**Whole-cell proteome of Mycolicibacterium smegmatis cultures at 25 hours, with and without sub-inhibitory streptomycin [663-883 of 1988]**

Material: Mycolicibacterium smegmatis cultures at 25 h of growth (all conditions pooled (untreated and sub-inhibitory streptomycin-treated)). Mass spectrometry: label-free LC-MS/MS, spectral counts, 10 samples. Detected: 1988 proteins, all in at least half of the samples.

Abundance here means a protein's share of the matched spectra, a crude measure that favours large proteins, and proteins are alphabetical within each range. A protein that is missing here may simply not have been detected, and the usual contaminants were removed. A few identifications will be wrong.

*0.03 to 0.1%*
- alc – allantoicase
- argR – arginine repressor
- aroQ – 3-dehydroquinate dehydratase, type II
- arsC – arsenate reductase
- atpF – ATP synthase subunit b
- bfrB – Ferritin BfrB
- clpP – Clp protease
- clpX – ATP-dependent Clp protease ATP-binding subunit ClpX
- cysH – Adenosine 5'-phosphosulfate reductase
- dhaK – dihydroxyacetone kinase, DhaK subunit
- dxr – 1-deoxy-D-xylulose 5-phosphate reductoisomerase
- efp – Elongation factor P
- fadD19 – Medium/long-chain-fatty-acid--CoA/3-oxocholest-4-en-26-oate--CoA ligase
- fbaA – fructose-bisphosphate aldolase, class II
- fmt – Methionyl-tRNA formyltransferase
- galU – UTP-glucose-1-phosphate uridylyltransferase
- glgE – Alpha-1,4-glucan:maltose-1-phosphate maltosyltransferase
- gpsA – NAD-dependent glycerol-3-phosphate dehydrogenase
- hemD – uroporphyrinogen-III synthase
- ilvH – Acetolactate synthase small subunit
- iscS – cysteine desulfurase IscS
- ispD – 2-C-methyl-D-erythritol 4-phosphate cytidylyltransferase
- ispH – 4-hydroxy-3-methylbut-2-enyl diphosphate reductase
- kdc – Alpha-keto-acid decarboxylase
- kshA – 3-ketosteroid-9-alpha-monooxygenase, oxygenase component
- lprG – Lipoarabinomannan carrier protein LprG
- ltaE – L-threonine aldolase, low-specificity
- mca – Mycothiol S-conjugate amidase
- moaE – molybdopterin converting factor, subunit 2
- MSMEG_0033 – protein phosphatase 2C
- MSMEG_0048 – pyridoxamine 5'-phosphate oxidase family protein
- MSMEG_0076 – antigen MTB48
- MSMEG_0194 – serine esterase, cutinase family protein
- MSMEG_0212 – Lyase
- MSMEG_0224 – O-methyltransferase MdmC
- MSMEG_0238 – O-acetylhomoserine/O-acetylserine sulfhydrylase
- MSMEG_0282 – Ethyl tert-butyl ether degradation protein EthD
- MSMEG_0301 – Oxidoreductase, FAD-binding
- MSMEG_0365 – DUF1023 domain-containing protein
- MSMEG_0380 – MmpS4 protein
- MSMEG_0445 – amidohydrolase family protein
- MSMEG_0451 – Oxidoreductase, FAD-linked
- MSMEG_0539 – transcriptional regulator, Crp/Fnr family protein
- MSMEG_0600 – dehydrogenase
- MSMEG_0682 – Mycothiol-dependent maleylpyruvate isomerase metal-binding domain-containing protein
- MSMEG_0683 – SnoaL-like domain-containing protein
- MSMEG_0703 – Mycothiol-dependent maleylpyruvate isomerase metal-binding domain-containing protein
- MSMEG_0741 – Luciferase-like domain-containing protein
- MSMEG_0884 – glyoxalase family protein
- MSMEG_0901 – DUF779 domain-containing protein
- MSMEG_0940 – Transmembrane protein
- MSMEG_0989 – Uncharacterized protein
- MSMEG_1042 – Intersectin-EH binding protein Ibp1
- MSMEG_1060 – putative Lsr2 protein
- MSMEG_1334 – metallo-beta-lactamase family protein
- MSMEG_1341 – MaoC family protein
- MSMEG_1350 – cyclopropane-fatty-acyl-phospholipid synthase 1
- MSMEG_1371 – Mannose-6-phosphate isomerase
- MSMEG_1376 – putative xylulose kinase
- MSMEG_1403 – cutinase superfamily protein
- MSMEG_1410 – carveol dehydrogenase
- MSMEG_1419 – Mitomycin antibiotics/polyketide fumonisin biosynthesis protein
- MSMEG_1482 – Putative S-adenosyl-L-methionine-dependent methyltransferase MSMEG_1482/MSMEI_1446
- MSMEG_1528 – Cutinase
- MSMEG_1529 – serine esterase, cutinase family protein
- MSMEG_1548 – propanediol utilization: dehydratase, medium subunit
- MSMEG_1679 – Peptidase M20 domain-containing protein 2
- MSMEG_1681 – endoribonuclease L-PSP superfamily protein
- MSMEG_1762 – piperideine-6-carboxylic acid dehydrogenase
- MSMEG_1804 – RNA polymerase sigma-F factor
- MSMEG_1812 – Acetyl-/propionyl-coenzyme A carboxylase AccE5
- MSMEG_1822 – biotin-[acetyl-CoA-carboxylase] ligase
- MSMEG_1823 – TIGR03089 family protein
- MSMEG_1834 – phosphomannomutase/phosphoglucomutase
- MSMEG_1945 – ion channel membrane protein
- MSMEG_1946 – NADH pyrophosphatase
- MSMEG_1959 – UPF0182 protein MSMEG_1959/MSMEI_1915
- MSMEG_1977 – alcohol dehydrogenase
- MSMEG_1996 – N5,N10-methylenetetrahydromethanopterin reductase-related protein
- MSMEG_2072 – 3-hydroxy-3-methylglutaryl-CoA lyase
- MSMEG_2207 – beta-ketothiolase
- MSMEG_2249 – Luciferase-like domain-containing protein
- MSMEG_2263
- MSMEG_2394 – putative cystathionine gamma-synthase
- MSMEG_2516 – putative oxidoreductase
- MSMEG_2597 – aldehyde dehydrogenase
- MSMEG_2760 – polyphosphate glucokinase
- MSMEG_2769 – TrkB protein
- MSMEG_2771 – TrkA protein
- MSMEG_2786 – Hydrolase, alpha/beta fold family protein
- MSMEG_2900 – 2-hydroxy-6-oxo-6-phenylhexa-2,4-dienoate hydrolase
- MSMEG_2953 – ethyl tert-butyl ether degradation EthD
- MSMEG_2983 – Secreted protein
- MSMEG_3000 – Metallopeptidase, zinc binding
- MSMEG_3019 – Zinc-ribbon domain-containing protein
- MSMEG_3155 – band 7 protein
- MSMEG_3238 – 3-mercaptopyruvate sulfurtransferase
- MSMEG_3259 – acyl-CoA dehydrogenase
- MSMEG_3261 – Thioesterase-like superfamily protein
- MSMEG_3280 – polyamine-binding lipoprotein
- MSMEG_3308 – universal stress protein family protein, putative
- MSMEG_3309 – tryptophan synthase
- MSMEG_3380 – pyridoxamine 5'-phosphate oxidase-related, FMN-binding
- MSMEG_3465 – acyl-CoA synthase
- MSMEG_3505 – 6-aminohexanoate-cyclic-dimer hydrolase
- MSMEG_3594 – anthranilate dioxygenase reductase
- MSMEG_3626
- MSMEG_3628 – ComA operon protein 2
- MSMEG_3636 – ferric iron-binding periplasmic protein of ABC transporter
- MSMEG_3657 – succinate dehydrogenase
- MSMEG_3662 – mannose-binding lectin
- MSMEG_3754 – TPR-repeat-containing protein
- MSMEG_3764 – UPF0434 protein MSMEG_3764
- MSMEG_3839 – DNA polymerase I
- MSMEG_4126 – Hydrolase, isochorismatase family protein
- MSMEG_4207 – Universal stress protein MSMEG_4207
- MSMEG_4242 – transcriptional regulatory protein
- MSMEG_4262 – ubiquinol-cytochrome c reductase iron-sulfur subunit
- MSMEG_4268 – cytochrome c oxidase subunit 2
- MSMEG_4307 – GTP cyclohydrolase 1 type 2 homolog
- MSMEG_4337 – beta-lactamase
- MSMEG_4381 – Amidase
- MSMEG_4497 – PhoH family protein
- MSMEG_4527 – ferredoxin sulfite reductase
- MSMEG_4568 – ribonuclease Z
- MSMEG_4631 – DUF937 domain-containing protein
- MSMEG_4650 – putative oxidoreductase YisS
- MSMEG_4658 – sugar ABC transporter substrate-binding protein
- MSMEG_4664 – IolD protein
- MSMEG_4686 – putative oxidoreductase YdbC
- MSMEG_4687 – cytosine deaminase
- MSMEG_4722 – short-chain dehydrogenase
- MSMEG_4723 – Helicase HerA-like C-terminal domain-containing protein
- MSMEG_4742 – clavaldehyde dehydrogenase
- MSMEG_4833 – putative acyl-CoA dehydrogenase
- MSMEG_5087 – Cytokinin riboside 5'-monophosphate phosphoribohydrolase
- MSMEG_5114 – acyl-CoA synthase
- MSMEG_5185 – enoyl-CoA hydratase PaaB
- MSMEG_5277 – probable enoyl-CoA hydratase
- MSMEG_5343 – PAS domain S-box/diguanylate cyclase (GGDEF) domain-containing protein
- MSMEG_5413 – exopolyphosphatase
- MSMEG_5478 – hydroxypyruvate isomerase, putative
- MSMEG_5485 – molybdopterin biosynthesis protein
- MSMEG_5494 – acyl-CoA dehydrogenase fadE12
- MSMEG_5576 – D-mannonate oxidoreductase
- MSMEG_5614 – 3-keto-5-aminohexanoate cleavage enzyme
- MSMEG_5635 – Kanamycin biosynthetic protein
- MSMEG_5658 – epoxide hydrolase
- MSMEG_5695 – glutathione S-transferase
- MSMEG_5704 – Uncharacterized protein
- MSMEG_5726 – Uncharacterized protein
- MSMEG_5834 – metallo-beta-lactamase superfamily protein
- MSMEG_5873 – Uncharacterized protein
- MSMEG_5999 – short chain dehydrogenase
- MSMEG_6031 – Putative short-chain type dehydrogenase/reductase MSMEG_6031/MSMEI_5872
- MSMEG_6037 – 2-hydroxy-6-ketonona-2,4-dienedioic acid hydrolase
- MSMEG_6128 – two-component system response regulator
- MSMEG_6129 – Histidine kinase/HSP90-like ATPase domain-containing protein
- MSMEG_6284 – cyclopropane-fatty-acyl-phospholipid synthase
- MSMEG_6289 – Trypsin
- MSMEG_6328 – tRNA adenosine deaminase
- MSMEG_6337 – Phosphotransferase enzyme family protein
- MSMEG_6399 – antigen 85-C
- MSMEG_6414 – Septum formation-related domain-containing protein
- MSMEG_6434 – Uncharacterized protein
- MSMEG_6502 – EfeO-type cupredoxin-like domain-containing protein
- MSMEG_6733 – Hydrolase, carbon-nitrogen family protein
- MSMEG_6754 – MaoC like domain protein
- nagA – N-acetylglucosamine-6-phosphate deacetylase
- nagB – Glucosamine-6-phosphate deaminase
- ndh – NADH dehydrogenase
- nusB – Transcription antitermination protein NusB
- pntA – NAD(P) transhydrogenase, alpha subunit
- prrA – DNA-binding response regulator PrrA
- pruA – 1-pyrroline-5-carboxylate dehydrogenase
- ptsI – phosphoenolpyruvate-protein phosphotransferase
- purE – phosphoribosylaminoimidazole carboxylase, catalytic subunit
- pyrB – Aspartate carbamoyltransferase catalytic subunit
- rbfA – Ribosome-binding factor A
- recA – Protein RecA
- regX3 – Sensory transduction protein RegX3
- rimM – Ribosome maturation factor RimM
- rluB – ribosomal large subunit pseudouridine synthase B
- rph – Ribonuclease PH
- rplN – Large ribosomal subunit protein uL14
- rplR – ribosomal protein L18
- rplW – Large ribosomal subunit protein uL23
- rpmA – Large ribosomal subunit protein bL27
- rpsK – Small ribosomal subunit protein uS11
- thiO – glycine oxidase ThiO
- treS – Trehalose synthase/amylase TreS
- trmB – tRNA (guanine-N(7)-)-methyltransferase
- trpA – tryptophan synthase, alpha subunit
- tylF – Macrocin-O-methyltransferase
- typA – GTP-binding protein TypA/BipA

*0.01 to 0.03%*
- atzF – allophanate hydrolase
- carA – carbamoyl-phosphate synthase, small subunit
- cysM – cysteine synthase B
- edd – phosphogluconate dehydratase
- glgC – Glucose-1-phosphate adenylyltransferase
- MSMEG_0020 – Periplasmic binding protein
- MSMEG_0187 – acetyltransferase
- MSMEG_0639 – oligopeptide transport ATP-binding protein AppF
- MSMEG_0867 – Hydrolase
- MSMEG_1516 – thioredoxin reductase
- MSMEG_1544 – PduO protein
- MSMEG_1734 – Gamma-glutamylcyclotransferase
- MSMEG_1868 – Uncharacterized protein
- MSMEG_1891 – Abasic site processing protein
- MSMEG_2083 – inositol monophosphatase
- MSMEG_2205 – putative acyl-CoA dehydrogenase
- MSMEG_2224 – acetyl-CoA C-acyltransferase
- MSMEG_2598 – short chain dehydrogenase
- MSMEG_3422 – D-isomer specific 2-hydroxyacid dehydrogenase, NAD-binding
- MSMEG_3492 – phosphodiesterase
- MSMEG_3532 – serine/threonine dehydratase family protein
- MSMEG_3645 – BFN domain-containing protein
- MSMEG_4353 – Uncharacterized protein
- MSMEG_5454 – choloylglycine hydrolase, putative
- mtrA – DNA-binding response regulator MtrA
- tatA – Sec-independent protein translocase protein TatA